# RPL13 (60S ribosomal protein L13), Chlamydomonas reinhardtii [A8IUV7]

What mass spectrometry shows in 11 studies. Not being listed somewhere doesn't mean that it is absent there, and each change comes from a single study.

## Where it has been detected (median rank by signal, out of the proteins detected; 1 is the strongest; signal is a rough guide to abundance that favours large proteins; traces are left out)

cultured cells — rank 100 of 1900 (10 studies, middle half 86 to 130)

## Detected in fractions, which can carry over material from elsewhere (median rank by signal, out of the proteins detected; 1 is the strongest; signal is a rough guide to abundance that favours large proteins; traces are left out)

cultured cells, extracellular vesicles — rank 69 of 1400 (1 study)

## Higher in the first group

0.2 M NaCl for 18 h vs time-matched control without added NaCl, in cultures of Chlamydomonas reinhardtii low-starch strain CC-4325 sta1-1 grown in TAP medium: 1.3x (n=2)